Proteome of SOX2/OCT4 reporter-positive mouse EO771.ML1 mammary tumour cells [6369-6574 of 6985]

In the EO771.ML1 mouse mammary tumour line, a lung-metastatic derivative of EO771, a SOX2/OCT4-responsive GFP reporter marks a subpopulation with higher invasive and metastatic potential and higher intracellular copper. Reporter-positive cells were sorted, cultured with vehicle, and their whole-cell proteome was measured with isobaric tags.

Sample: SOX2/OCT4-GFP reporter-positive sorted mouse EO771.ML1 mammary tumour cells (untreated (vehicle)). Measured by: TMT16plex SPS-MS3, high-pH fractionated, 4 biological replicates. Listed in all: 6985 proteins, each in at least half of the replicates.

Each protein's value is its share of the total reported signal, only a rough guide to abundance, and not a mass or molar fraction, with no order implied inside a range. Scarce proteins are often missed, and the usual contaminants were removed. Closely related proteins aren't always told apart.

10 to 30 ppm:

| gene name | name |
| --- | --- |
| 2010011I20Rik | DUF1279 domain-containing protein |
| 2610301B20Rik | RIKEN cDNA 2610301B20 gene |
| 4921524J17Rik | UPF0547 protein C16orf87 homolog |
| AA467197 | Expressed sequence AA467197 |
| Abcc5 | ATP-binding cassette sub-family C member 5 |
| Add3 | Add3 protein |
| Aggf1 | FHA domain-containing protein |
| AI597479 | Ashwin |
| Aox3 | Aldehyde oxidase 1 |
| Areg | Amphiregulin |
| Arhgap29 | Rho GTPase-activating protein 29 |
| Arl11 | ADP-ribosylation factor-like protein 11 |
| Asxl1 | Additional sex combs-like 1 protein |
| Atp5f1e | ATP synthase F(1) complex subunit epsilon, mitochondrial |
| B3gat3 | Galactosylgalactosylxylosylprotein 3-beta-glucuronosyltransferase |
| Baat1 | BRCA1-associated ATM activator 1 |
| Bach1 | Uncharacterized protein |
| Bbc3 | Bcl-2-binding component 3 |
| Bbs7 | Bardet-Biedl syndrome 7 protein homolog |
| Bcl2l11 | Bcl-2-like protein 11 |
| Btbd2 | BTB (POZ) domain-containing 2 |
| Cblb | E3 ubiquitin-protein ligase CBL-B |
| Cdc42bpa | Non-specific serine/threonine protein kinase |
| Cdc42ep5 | Cdc42 effector protein 5 |
| Cdc7 | Cell division cycle 7-related protein kinase |
| Cks2 | Cyclin-dependent kinases regulatory subunit |
| Cnep1r1 | Nuclear envelope phosphatase-regulatory subunit 1 |
| Cox6a1 | Cytochrome c oxidase subunit 6A1, mitochondrial |
| Crocc2 | Ciliary rootlet coiled-coil protein 2 |
| Cxcl1 | C-X-C motif chemokine |
| Cyth4 | Uncharacterized protein |
| Dcun1d3 | DCN1-like protein 3 |
| Ddx3y | ATP-dependent RNA helicase DDX3Y |
| Dph2 | 2-(3-amino-3-carboxypropyl)histidine synthase subunit 2 |
| Dpy19l4 | Probable C-mannosyltransferase DPY19L4 |
| Dynlt2b | Dynein light chain Tctex-type protein 2B |
| Edrf1 | Erythroid differentiation-related factor 1 |
| Fdx1 | Fdx1 protein |
| Foxp4 | Forkhead box protein P4 |
| Fundc1 | FUN14 domain-containing protein 1 |
| Gbp2 | Guanylate-binding protein 2 |
| Gbp5 | Guanylate-binding protein 5 |
| Gemin7 | Gem-associated protein 7 |
| Gfod1 | Glucose-fructose oxidoreductase domain-containing protein 1 |
| Glipr1 | Glioma pathogenesis-related protein 1 |
| Glmp | Glycosylated lysosomal membrane protein |
| Gm4737 | Adenosylhomocysteinase |
| Gramd1a | Protein Aster-A |
| H1f0 | H15 domain-containing protein |
| Higd1a | HIG1 domain family member 1A, mitochondrial |
| Ifnar1 | Interferon alpha/beta receptor 1 |
| Ift172 | Intraflagellar transport protein 172 homolog |
| Ing5 | Inhibitor of growth protein 5 |
| Iqsec2 | IQ motif and SEC7 domain-containing protein 2 |
| Isoc2a | Isochorismatase domain-containing protein 2A |
| Kif3c | Kinesin-like protein |
| Klf13 | Krueppel-like factor 13 |
| Klf5 | Krueppel-like factor 5 |
| Letmd1 | LETM1 domain-containing protein 1 |
| Lix1l | LIX1-like protein |
| Lrr1 | Leucine-rich repeat protein 1 |
| Maco1 | Macoilin |
| Macrod1 | ADP-ribose glycohydrolase MACROD1 |
| Maff | BZIP domain-containing protein |
| Map4k1 | Mitogen-activated protein kinase kinase kinase kinase 1 |
| March8 | E3 ubiquitin-protein ligase MARCH8 |
| Marchf7 | E3 ubiquitin-protein ligase MARCHF7 |
| Mcrip1 | Mapk-regulated corepressor-interacting protein 1 |
| Mecp2 | Methyl-CpG-binding protein 2 |
| Mef2d | Myocyte-specific enhancer factor 2D |
| Mettl15 | 12S rRNA N(4)-cytidine methyltransferase METTL15 |
| Mettl8 | Methyltransferase-like protein |
| Mier3 | Mesoderm induction early response protein 3 |
| Mrpl51 | Large ribosomal subunit protein mL51 |
| Msrb3 | Peptide-methionine (R)-S-oxide reductase |
| Mtmr12 | Myotubularin-related protein 12 |
| Nabp1 | SOSS complex subunit B2 |
| Natd1 | Protein NATD1 |
| Nfkbiz | NF-kappa-B inhibitor zeta |
| Nktr | NK-tumor recognition protein |
| Nsl1 | Kinetochore-associated protein NSL1 homolog |
| Ocln | Occludin |
| P2rx7 | P2X purinoceptor |
| Pcyt1b | Choline-phosphate cytidylyltransferase B |
| Pdzd11 | PDZ domain-containing protein 11 |
| Phf12 | PHD finger protein 12, isoform CRA_a |
| Phrf1 | PHD and RING finger domain-containing protein 1 |
| Pla2g15 | Lysosomal phospholipase A and acyltransferase |
| Plpp1 | Phospholipid phosphatase 1 |
| Pop7 | Ribonuclease P protein subunit p20 |
| Ppp3cb | Serine/threonine-protein phosphatase |
| Pprc1 | Peroxisome proliferator-activated receptor gamma coactivator-related protein 1 |
| Qpctl | Glutaminyl-peptide cyclotransferase-like protein |
| Rad1 | Cell cycle checkpoint protein RAD1 |
| Rad17 | Cell cycle checkpoint protein RAD17 |
| Rad54l2 | Helicase ARIP4 |
| Ramac | RNA guanine-N7 methyltransferase activating subunit |
| Rgs10 | Regulator of G-protein signalling 10 |
| Rnf7 | RING-box protein 2 |
| Rtel1 | Regulator of telomere elongation helicase 1 |
| Rxra | Retinoic acid receptor RXR-alpha |
| Ryk | Tyrosine-protein kinase RYK |
| Sbf2 | Myotubularin-related protein 13 |
| Selenok | Selenoprotein K |
| Senp5 | Sentrin-specific protease 5 |
| Sephs2 | Selenide, water dikinase 2 |
| Slc36a1 | Proton-coupled amino acid transporter 1 |
| Ssr3 | Signal sequence receptor, gamma, isoform CRA_a |
| Stx6 | t-SNARE coiled-coil homology domain-containing protein |
| Synpo | Synaptopodin |
| Tarbp2 | RISC-loading complex subunit TARBP2 |
| Tatdn3 | Putative deoxyribonuclease TATDN3 |
| Tbrg1 | Transforming growth factor beta regulator 1 |
| Tgfb1 | Transforming growth factor beta |
| Tm2d2 | TM2 domain-containing protein 2 |
| Tmem248 | Transmembrane protein 248 |
| Tnfaip3 | Uncharacterized protein |
| Trmt13 | tRNA:m(4)X modification enzyme TRM13 homolog |
| Tsc22d2 | TSC22 domain family protein 2 |
| Tsen15 | tRNA-splicing endonuclease subunit SEN15 |
| Txndc11 | Uncharacterized protein |
| Ube2l6 | Ube2l6 protein |
| Ube2q2 | Ubiquitin-conjugating enzyme E2 Q2 |
| Unc119 | Unc-119 homolog (C. elegans), isoform CRA_a |
| Vezt | Vezatin |
| Zbtb40 | Zinc finger and BTB domain-containing 40 |
| Zdhhc9 | Palmitoyltransferase ZDHHC9 |
| Znf346 | Zinc finger protein 346 |
| Znf668 | Zinc finger protein 668 |
| Znhit1 | Zinc finger HIT domain-containing protein 1 |

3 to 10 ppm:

| gene | protein |
| --- | --- |
| 0610010K14Rik | RIKEN cDNA 0610010K14 gene |
| Abhd17c | Alpha/beta hydrolase domain-containing protein 17C |
| Actc1 | Uncharacterized protein |
| Actg1 | Actin, cytoplasmic 2 |
| Adipor1 | Adiponectin receptor 1, isoform CRA_b |
| Arap3 | Arf-GAP with Rho-GAP domain, ANK repeat and PH domain-containing protein 3 |
| Arl6ip5 | PRA1 family protein 3 |
| Asf1b | Histone chaperone ASF1B |
| Bahd1 | Bromo adjacent homology domain-containing 1 protein |
| BC035947 | BC035947 protein |
| Bloc1s6 | Biogenesis of lysosome-related organelles complex 1 subunit 6 |
| Ca13 | Carbonic anhydrase 13 |
| Cdkn1a | Cdkn1a protein |
| Cep76 | Centrosomal protein of 76 kDa |
| Cnnm2 | Metal transporter CNNM2 |
| Cyth1 | Cytohesin-1 |
| Dclre1c | Protein artemis |
| Fancb | Fanconi anemia group B protein homolog |
| Fbxo33 | F-box only protein 33 |
| Fbxw8 | F-box/WD repeat-containing protein 8 |
| gag | Gag protein |
| Gtf2h3 | General transcription factor IIH, polypeptide 3 |
| Hck | Tyrosine-protein kinase HCK |
| Hmgn1 | Uncharacterized protein |
| Jcad | Junctional protein associated with coronary artery disease |
| Kcnn4 | Intermediate conductance calcium-activated potassium channel protein 4 |
| Krcc1 | Uncharacterized protein |
| Lats2 | Serine/threonine-protein kinase LATS2 |
| Loxl2 | Lysyl oxidase homolog 2 |
| Maz | Transcription factor Pur-1 |
| Mbtps1 | Peptidase_S8 domain-containing protein |
| Miga2 | Mitoguardin 2 |
| Mrpl18 | Large ribosomal subunit protein uL18m |
| Mrps21 | MCG16762, isoform CRA_a |
| Mtrf1 | Peptide chain release factor 1, mitochondrial |
| Nek3 | Nek3 protein |
| Nek4 | Serine/threonine-protein kinase Nek4 |
| Otud5 | OTU domain-containing protein 5 |
| Pagr1a | PAXIP1-associated glutamate-rich protein 1A |
| Pclaf | PCNA-associated factor |
| Pja2 | E3 ubiquitin-protein ligase Praja-2 |
| Ptrh1 | Probable peptidyl-tRNA hydrolase |
| R3hdm4 | C030046I01Rik protein |
| Rab28 | Uncharacterized protein |
| Rabif | Guanine nucleotide exchange factor MSS4 |
| Rhox2f | Reproductive homeobox 2F |
| Rusc2 | AP-4 complex accessory subunit RUSC2 |
| Scamp3 | Secretory carrier-associated membrane protein |
| Setd5 | Histone-lysine N-methyltransferase SETD5 |
| Sigirr | Single Ig IL-1-related receptor |
| Sike1 | Suppressor of IKBKE 1 |
| Slc26a6 | Solute carrier family 26 member 6 |
| Smyd3 | Histone-lysine N-methyltransferase |
| Sp140 | Sp140 nuclear body protein |
| Spidr | DNA repair-scaffolding protein |
| Spry3 | Protein sprouty homolog 3 |
| Ssh3 | Protein phosphatase Slingshot homolog 3 |
| Sugp2 | SURP and G-patch domain-containing protein 2 |
| Sumf2 | Inactive C-alpha-formylglycine-generating enzyme 2 |
| Taf7 | Transcription initiation factor TFIID subunit 7 |
| Tank | TRAF family member-associated NF-kappa-B activator |
| Tapbpl | Tapasin-related protein |
| Tgfbr1 | Receptor protein serine/threonine kinase |
| Tlk1 | Serine/threonine-protein kinase tousled-like 1 |
| Tmub1 | Transmembrane and ubiquitin-like domain-containing protein 1 |
| Tnfrsf9 | CD137 antigen |
| Tpp1 | Peptidase S53 domain-containing protein |
| Ttc39a | Tetratricopeptide repeat protein 39A |
| Tuba3b | Tubulin alpha chain |
| Tvp23b | Golgi apparatus membrane protein TVP23 homolog B |
| Uxt | Protein UXT |
| Vgll4 | Uncharacterized protein |
| Yae1d1 | Yae1_N domain-containing protein |
| Zdhhc17 | Palmitoyltransferase ZDHHC17 |
| Zmym3 | Zinc finger MYM-type protein 3 |
| Znf771 | Zinc finger protein 771 |